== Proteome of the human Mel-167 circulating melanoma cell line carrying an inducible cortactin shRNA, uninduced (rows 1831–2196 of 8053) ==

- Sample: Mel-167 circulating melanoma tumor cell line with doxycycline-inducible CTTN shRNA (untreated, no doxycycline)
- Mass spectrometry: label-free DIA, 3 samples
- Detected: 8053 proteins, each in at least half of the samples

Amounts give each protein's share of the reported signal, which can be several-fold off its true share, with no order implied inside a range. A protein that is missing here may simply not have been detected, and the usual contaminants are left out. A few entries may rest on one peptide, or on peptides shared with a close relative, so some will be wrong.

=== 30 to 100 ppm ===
- AATF Protein AATF
- ABCC4 ATP-binding cassette sub-family C member 4
- ABHD14B Putative protein-lysine deacylase ABHD14B
- ABI1 Abl interactor 1
- ABI2 Abl interactor 2
- ACSF2 Medium-chain acyl-CoA ligase ACSF2, mitochondrial
- ADGRG1 Adhesion G-protein coupled receptor G1
- ADI1 Acireductone dioxygenase
- ADPRS ADP-ribosylhydrolase ARH3
- AHCTF1 Protein ELYS
- AHDC1 Transcription factor Gibbin
- AKAP1 A-kinase anchor protein 1, mitochondrial
- ALDH16A1 Aldehyde dehydrogenase family 16 member A1
- ALDH1A3 Retinaldehyde dehydrogenase 3
- AP2A2 AP-2 complex subunit alpha-2
- AP2S1 AP-2 complex subunit sigma
- APOOL MICOS complex subunit MIC27
- ARFGEF2 Brefeldin A-inhibited guanine nucleotide-exchange protein 2
- ARFIP2 Arfaptin-2
- ARHGAP18 Rho GTPase-activating protein 18
- ARL1 ADP-ribosylation factor-like protein 1
- ARMC1 Armadillo repeat-containing protein 1
- ARMC10 Armadillo repeat-containing protein 10
- ARPC5 Actin-related protein 2/3 complex subunit 5
- ATAD3B ATPase family AAA domain-containing protein 3B
- AUH Methylglutaconyl-CoA hydratase, mitochondrial
- B3GAT3 Galactosylgalactosylxylosylprotein 3-beta-glucuronosyltransferase 3
- BAG2 BAG family molecular chaperone regulator 2
- BCAT2 Branched-chain-amino-acid aminotransferase, mitochondrial
- BCCIP BRCA2 and CDKN1A-interacting protein
- BCS1L Mitochondrial chaperone BCS1
- BICD2 Protein bicaudal D homolog 2
- BIRC6 Dual E2 ubiquitin-conjugating enzyme/E3 ubiquitin-protein ligase BIRC6
- C12orf57 Protein C10
- CAST Calpastatin
- CCDC134 Coiled-coil domain-containing protein 134
- CCS Copper chaperone for superoxide dismutase
- CD46 Membrane cofactor protein
- CD59 CD59 glycoprotein
- CDC123 Translation initiation factor eIF2 assembly protein
- CDC23 Cell division cycle protein 23 homolog
- CEBPZ CCAAT/enhancer-binding protein zeta
- CERT1 Ceramide transfer protein
- CFL2 Cofilin-2
- CHID1 Chitinase domain-containing protein 1
- CHMP3 Charged multivesicular body protein 3
- CLIP1 CAP-Gly domain-containing linker protein 1
- COG7 Conserved oligomeric Golgi complex subunit 7
- COPG2 Coatomer subunit gamma-2
- COPS4 COP9 signalosome complex subunit 4
- COQ5 2-methoxy-6-polyprenyl-1,4-benzoquinol methylase, mitochondrial
- CPD Carboxypeptidase D
- CPSF1 Cleavage and polyadenylation specificity factor subunit 1
- CPT2 Carnitine O-palmitoyltransferase 2, mitochondrial
- CRK Adapter molecule crk
- CRYBG3 Very large A-kinase anchor protein
- CRYL1 Lambda-crystallin homolog
- CST3 Cystatin-C
- CSTF1 Cleavage stimulation factor subunit 1
- CTR9 RNA polymerase-associated protein CTR9 homolog
- CUL1 Cullin-1
- CUL4B Cullin-4B
- CYB5R1 NADH-cytochrome b5 reductase 1
- CYC1 Cytochrome c1, heme protein, mitochondrial
- DBNL Drebrin-like protein
- DBT Lipoamide acyltransferase component of branched-chain alpha-keto acid dehydrogenase complex, mitochondrial
- DCAF13 DDB1- and CUL4-associated factor 13
- DDAH2 Putative hydrolase DDAH2
- DDI2 Protein DDI1 homolog 2
- DDX23 Probable ATP-dependent RNA helicase DDX23
- DDX24 ATP-dependent RNA helicase DDX24
- DIDO1 Death-inducer obliterator 1
- DIMT1 Dimethyladenosine transferase
- DIS3 Exosome complex exonuclease RRP44
- DLAT Dihydrolipoyllysine-residue acetyltransferase component of pyruvate dehydrogenase complex, mitochondrial
- DMAP1 DNA methyltransferase 1-associated protein 1
- DNAJB11 DnaJ homolog subfamily B member 11
- DPM3 Dolichol-phosphate mannosyltransferase subunit 3
- DPP7 Dipeptidyl peptidase 2
- DPP9 Dipeptidyl peptidase 9
- DPY19L1 Protein C-mannosyl-transferase DPY19L1
- DST Dystonin
- DUSP23 Dual specificity protein phosphatase 23
- DUSP3 Dual specificity protein phosphatase 3
- EARS2 Nondiscriminating glutamyl-tRNA synthetase EARS2, mitochondrial
- ECHDC1 Ethylmalonyl-CoA decarboxylase
- ECSIT Evolutionarily conserved signaling intermediate in Toll pathway, mitochondrial
- EHHADH Peroxisomal bifunctional enzyme
- EIF4A2 Eukaryotic initiation factor 4A-II
- ELAC2 Zinc phosphodiesterase ELAC protein 2
- ELP1 Elongator complex protein 1
- EMG1 Ribosomal RNA small subunit methyltransferase NEP1
- EML2 Echinoderm microtubule-associated protein-like 2
- EML4 Echinoderm microtubule-associated protein-like 4
- EP400 E1A-binding protein p400
- EPB41L2 Band 4.1-like protein 2
- EPS15L1 Epidermal growth factor receptor substrate 15-like 1
- ERAL1 GTPase Era, mitochondrial
- ERAP1 Endoplasmic reticulum aminopeptidase 1
- ERGIC1 Endoplasmic reticulum-Golgi intermediate compartment protein 1
- ERGIC3 Endoplasmic reticulum-Golgi intermediate compartment protein 3
- EXOSC10 Exosome complex component 10
- EXOSC8 Exosome complex component RRP43
- FAF1 FAS-associated factor 1
- FAHD1 Oxaloacetate tautomerase FAHD1, mitochondrial
- FAM114A1 Protein NOXP20
- FAM20B Glycosaminoglycan xylosylkinase
- FAR1 Fatty acyl-CoA reductase 1
- FARSA Phenylalanine--tRNA ligase alpha subunit
- FAU Ubiquitin-like FUBI-ribosomal protein eS30 fusion protein
- FKBP9 Peptidyl-prolyl cis-trans isomerase FKBP9
- FLOT1 Flotillin-1
- FMN1 Formin-1
- FN3K Fructosamine-3-kinase
- FTO Alpha-ketoglutarate-dependent dioxygenase FTO
- GALNT1 Polypeptide N-acetylgalactosaminyltransferase 1
- GCLM Glutamate--cysteine ligase regulatory subunit
- GDF15 Growth/differentiation factor 15
- GFPT1 Glutamine--fructose-6-phosphate aminotransferase [isomerizing] 1
- GID8 Glucose-induced degradation protein 8 homolog
- GK2 Glycerol kinase 2
- GLA Alpha-galactosidase A
- GNAS Guanine nucleotide-binding protein G(s) subunit alpha isoforms short
- GNB2 Guanine nucleotide-binding protein G(I)/G(S)/G(T) subunit beta-2
- GNE Bifunctional UDP-N-acetylglucosamine 2-epimerase/N-acetylmannosamine kinase
- GNS N-acetylglucosamine-6-sulfatase
- GOLGA1 Golgin subfamily A member 1
- GOLIM4 Golgi integral membrane protein 4
- GOPC Golgi-associated PDZ and coiled-coil motif-containing protein
- GPM6B Neuronal membrane glycoprotein M6-b
- GPNMB Transmembrane glycoprotein NMB
- GPRC5B G-protein coupled receptor family C group 5 member B
- HCFC1 Host cell factor 1
- HERC5 E3 ISG15--protein ligase HERC5
- HINT1 Adenosine 5'-monophosphoramidase HINT1
- HMG20A High mobility group protein 20A
- HNRNPLL Heterogeneous nuclear ribonucleoprotein L-like
- HNRNPUL1 Heterogeneous nuclear ribonucleoprotein U-like protein 1
- HTT Huntingtin
- ILKAP Integrin-linked kinase-associated serine/threonine phosphatase 2C
- INPP5F Phosphatidylinositide phosphatase SAC2
- INTS11 Integrator complex subunit 11
- INTS3 Integrator complex subunit 3
- IWS1 Protein IWS1 homolog
- KAT6A Histone acetyltransferase KAT6A
- KCT2 Keratinocyte-associated transmembrane protein 2
- KDM1A Lysine-specific histone demethylase 1A
- KIF4A Chromosome-associated kinesin KIF4A
- LAMTOR1 Ragulator complex protein LAMTOR1
- LANCL1 Glutathione S-transferase LANCL1
- LARP4B La-related protein 4B
- LAS1L Ribosomal biogenesis protein LAS1L
- LDHAL6B L-lactate dehydrogenase A-like 6B
- LDLR Low-density lipoprotein receptor
- LEMD3 Inner nuclear membrane protein Man1
- LEPROTL1 Leptin receptor overlapping transcript-like 1
- LIG3 DNA ligase 3
- LIN7C Protein lin-7 homolog C
- LLGL1 Lethal(2) giant larvae protein homolog 1
- LPGAT1 Acyl-CoA:lysophosphatidylglycerol acyltransferase 1
- LPXN Leupaxin
- LRCH1 Leucine-rich repeat and calponin homology domain-containing protein 1
- LRRC57 Leucine-rich repeat-containing protein 57
- LRRFIP1/LRRFIP2 Leucine-rich repeat flightless-interacting protein 1
- LYST Lysosomal-trafficking regulator
- MAGEA1 Melanoma-associated antigen 1
- MAGEA10 Melanoma-associated antigen 10
- MAN2B1 Lysosomal alpha-mannosidase
- MAP1S Microtubule-associated protein 1S
- MAP7D1 MAP7 domain-containing protein 1
- MCCC1 Methylcrotonoyl-CoA carboxylase subunit alpha, mitochondrial
- MCMBP Mini-chromosome maintenance complex-binding protein
- MDN1 Midasin
- MECR Enoyl-[acyl-carrier-protein] reductase, mitochondrial
- MED14 Mediator of RNA polymerase II transcription subunit 14
- METAP1 Methionine aminopeptidase 1
- METTL13 eEF1A lysine and N-terminal methyltransferase
- MFN1 Mitofusin-1
- MGP Matrix Gla protein
- MICAL1 [F-actin]-monooxygenase MICAL1
- MIPEP Mitochondrial intermediate peptidase
- MMS19 MMS19 nucleotide excision repair protein homolog
- MMUT Methylmalonyl-CoA mutase, mitochondrial
- MOCS2 Molybdopterin synthase sulfur carrier subunit
- MORC3 MORC family CW-type zinc finger protein 3
- MPG DNA-3-methyladenine glycosylase
- MPP1 55 kDa erythrocyte membrane protein
- MRPL11 Large ribosomal subunit protein uL11m
- MRPL17 Large ribosomal subunit protein bL17m
- MRPL18 Large ribosomal subunit protein uL18m
- MRPL21 Large ribosomal subunit protein bL21m
- MRPL27 Large ribosomal subunit protein bL27m
- MRPL28 Large ribosomal subunit protein bL28m
- MRPL39 Large ribosomal subunit protein mL39
- MRPL41 Large ribosomal subunit protein mL41
- MRPL44 Large ribosomal subunit protein mL44
- MRPL45 Large ribosomal subunit protein mL45
- MRPL48 Large ribosomal subunit protein mL48
- MRPS10 Small ribosomal subunit protein uS10m
- MRPS26 Small ribosomal subunit protein mS26
- MRPS31 Small ribosomal subunit protein mS31
- MRTO4 mRNA turnover protein 4 homolog
- MTOR Serine/threonine-protein kinase mTOR
- MYH14 Myosin-14
- MYL6 Myosin light polypeptide 6
- MYO1E Unconventional myosin-Ie
- NAA20 N-alpha-acetyltransferase 20
- NCKAP1 Nck-associated protein 1
- NCSTN Nicastrin
- NDUFA3 NADH dehydrogenase [ubiquinone] 1 alpha subcomplex subunit 3
- NELFA Negative elongation factor A
- NFU1 NFU1 iron-sulfur cluster scaffold homolog, mitochondrial
- NKRF NF-kappa-B-repressing factor
- NOC3L Nucleolar complex protein 3 homolog
- NOP2 28S rRNA (cytosine(4447)-C(5))-methyltransferase
- NPEPL1 Probable aminopeptidase NPEPL1
- NQO1 NAD(P)H dehydrogenase [quinone] 1
- NRBP1 Nuclear receptor-binding protein
- NUDCD1 NudC domain-containing protein 1
- NUDT3 Diphosphoinositol polyphosphate phosphohydrolase 1
- NUFIP2 FMR1-interacting protein NUFIP2
- NUP133 Nuclear pore complex protein Nup133
- NUP160 Nuclear pore complex protein Nup160
- NUP188 Nucleoporin NUP188
- NUP62 Nuclear pore glycoprotein p62
- NUP85 Nuclear pore complex protein Nup85
- OSBP Oxysterol-binding protein 1
- OSBPL8 Oxysterol-binding protein-related protein 8
- PACSIN3 Protein kinase C and casein kinase substrate in neurons protein 3
- PANK4 4'-phosphopantetheine phosphatase
- PARN Poly(A)-specific ribonuclease PARN
- PC Pyruvate carboxylase, mitochondrial
- PDE6D Retinal rod rhodopsin-sensitive cGMP 3',5'-cyclic phosphodiesterase subunit delta
- PELO Protein pelota homolog
- PIGS GPI-anchor transamidase component PIGS
- PIP4K2A Phosphatidylinositol 5-phosphate 4-kinase type-2 alpha
- PLCG1 1-phosphatidylinositol 4,5-bisphosphate phosphodiesterase gamma-1
- PLEKHF2 Pleckstrin homology domain-containing family F member 2
- PLGRKT Plasminogen receptor (KT)
- PNP Purine nucleoside phosphorylase
- POLD2 DNA polymerase delta subunit 2
- POLE3 DNA polymerase epsilon subunit 3
- POLR1C DNA-directed RNA polymerases I and III subunit RPAC1
- POLR2G DNA-directed RNA polymerase II subunit RPB7
- PPCS Phosphopantothenate--cysteine ligase
- PPM1B/PPM1A Protein phosphatase 1B
- PPP1R8 Nuclear inhibitor of protein phosphatase 1
- PPP2R5D Serine/threonine-protein phosphatase 2A 56 kDa regulatory subunit delta isoform
- PPP4R2 Serine/threonine-protein phosphatase 4 regulatory subunit 2
- PREP Prolyl endopeptidase
- PREPL Prolyl endopeptidase-like
- PRKAR2A cAMP-dependent protein kinase type II-alpha regulatory subunit
- PRMT3 Protein arginine N-methyltransferase 3
- PRMT5 Protein arginine N-methyltransferase 5
- PRPF19 Pre-mRNA-processing factor 19
- PRPF38A Pre-mRNA-splicing factor 38A
- PSMB8 Proteasome subunit beta type-8
- PSMG2 Proteasome assembly chaperone 2
- PTPN11 Tyrosine-protein phosphatase non-receptor type 11
- PTPN12 Tyrosine-protein phosphatase non-receptor type 12
- PUM1 Pumilio homolog 1
- QNG1 Queuosine 5'-phosphate N-glycosylase/hydrolase
- QPCTL Glutaminyl-peptide cyclotransferase-like protein
- RAB18 Ras-related protein Rab-18
- RAB5B Ras-related protein Rab-5B
- RAB6B Ras-related protein Rab-6B
- RABEP2 Rab GTPase-binding effector protein 2
- RAVER1 Ribonucleoprotein PTB-binding 1
- RBM22 Pre-mRNA-splicing factor RBM22
- RCBTB1 RCC1 and BTB domain-containing protein 1
- RELA Transcription factor p65
- RENBP N-acylglucosamine 2-epimerase
- RFC3 Replication factor C subunit 3
- RNF114 E3 ubiquitin-protein ligase RNF114
- RNF14 E3 ubiquitin-protein ligase RNF14
- ROCK2 Rho-associated protein kinase 2
- RPL31 Large ribosomal subunit protein eL31
- RPRD2 Regulation of nuclear pre-mRNA domain-containing protein 2
- RPS15 Small ribosomal subunit protein uS19
- RRP9 U3 small nucleolar RNA-interacting protein 2
- RUFY1 RUN and FYVE domain-containing protein 1
- S100A1 Protein S100-A1
- SAAL1 Protein SAAL1
- SARS2 Serine--tRNA ligase, mitochondrial
- SCYL1 N-terminal kinase-like protein
- SEC16A Protein transport protein Sec16A
- SEC24C Protein transport protein Sec24C
- SELENON Selenoprotein N
- SEPHS1 Selenide, water dikinase 1
- SEPTIN11 Septin-11
- SEPTIN2 Septin-2
- SERPINB9 Serpin B9
- SHMT1 Serine hydroxymethyltransferase, cytosolic
- SHROOM2 Protein Shroom2
- SLC12A2 Solute carrier family 12 member 2
- SLC25A15 Mitochondrial ornithine transporter 1
- SLC25A22 Mitochondrial glutamate carrier 1
- SLC30A9 Proton-coupled zinc antiporter SLC30A9, mitochondrial
- SLC35B2 Adenosine 3'-phospho 5'-phosphosulfate transporter 1
- SLC67A1 Solute carrier family 67 member A1
- SLC6A8 Sodium- and chloride-dependent creatine transporter 1
- SLITRK2 SLIT and NTRK-like protein 2
- SMAD2 Mothers against decapentaplegic homolog 2
- SMARCA1 SWI/SNF-related matrix-associated actin-dependent regulator of chromatin subfamily A member 1
- SMCHD1 Structural maintenance of chromosomes flexible hinge domain-containing protein 1
- SMU1 WD40 repeat-containing protein SMU1
- SNTB2 Beta-2-syntrophin
- SNX3 Sorting nexin-3
- SNX5 Sorting nexin-5
- SORD Sorbitol dehydrogenase
- SPAG9 C-Jun-amino-terminal kinase-interacting protein 4
- SPCS2 Signal peptidase complex subunit 2
- SRGAP2 SLIT-ROBO Rho GTPase-activating protein 2
- SRP68 Signal recognition particle subunit SRP68
- SRPK2/SRPK1 SRSF protein kinase 2
- SRSF2 Serine/arginine-rich splicing factor 2
- SSR3 Translocon-associated protein subunit gamma
- STIM1 Stromal interaction molecule 1
- SUN1 SUN domain-containing protein 1
- SYAP1 Synapse-associated protein 1
- SYMPK Symplekin
- TANGO2 Transport and Golgi organization protein 2 homolog
- TASOR Protein TASOR
- TBC1D10B TBC1 domain family member 10B
- TBC1D5 TBC1 domain family member 5
- TBCE Tubulin-specific chaperone E
- TBL2 Transducin beta-like protein 2
- TCOF1 Treacle protein
- TCTN2 Tectonic-2
- TEX264 Testis-expressed protein 264
- TFAM Transcription factor A, mitochondrial
- THOP1 Thimet oligopeptidase
- TJP1 Tight junction protein 1
- TK1 Thymidine kinase, cytosolic
- TMEM165 Putative divalent cation/proton antiporter TMEM165
- TMEM87A Transmembrane protein 87A
- TMEM97 Sigma intracellular receptor 2
- TOE1 Target of EGR1 protein 1
- TOMM34 Mitochondrial import receptor subunit TOM34
- TP53BP1 TP53-binding protein 1
- TRIM2 Tripartite motif-containing protein 2
- TRIM4 E3 ubiquitin-protein ligase TRIM4
- TRIP12 E3 ubiquitin-protein ligase TRIP12
- TSG101 Tumor susceptibility gene 101 protein
- TSPAN14 Tetraspanin-14
- TSR2 Pre-rRNA-processing protein TSR2 homolog
- TUBGCP2 Gamma-tubulin complex component 2
- TXN2 Thioredoxin, mitochondrial
- UBLCP1 Ubiquitin-like domain-containing CTD phosphatase 1
- UBQLN2 Ubiquilin-2
- UNC119B/UNC119 Protein unc-119 homolog B
- USP48 Ubiquitin carboxyl-terminal hydrolase 48
- UTP3 Something about silencing protein 10
- VAPA Vesicle-associated membrane protein-associated protein A
- VPS51 Vacuolar protein sorting-associated protein 51 homolog
- WDR26 WD repeat-containing protein 26
- WDR91 WD repeat-containing protein 91
- WLS Protein wntless homolog
- YARS2 Tyrosine--tRNA ligase, mitochondrial
- YME1L1 ATP-dependent zinc metalloprotease YME1L1
- ZC2HC1A Zinc finger C2HC domain-containing protein 1A
- ZC3HAV1 Zinc finger CCCH-type antiviral protein 1
- ZEB2 Zinc finger E-box-binding homeobox 2
- ZFR Zinc finger RNA-binding protein
- ZMPSTE24 CAAX prenyl protease 1 homolog
- ZNF598 E3 ubiquitin-protein ligase ZNF598